== APZ42_018598 – LIM domain-containing protein, Daphnia magna [A0A0P5IMF1] ==

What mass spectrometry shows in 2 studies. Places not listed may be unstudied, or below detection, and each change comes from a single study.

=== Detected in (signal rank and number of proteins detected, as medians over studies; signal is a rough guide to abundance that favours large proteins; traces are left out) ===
- whole body | no. 1200 of 4400 (1 study)
- gut | no. 2100 of 5000 (1 study)
- whole organism | no. 1600 of 2300 (1 study)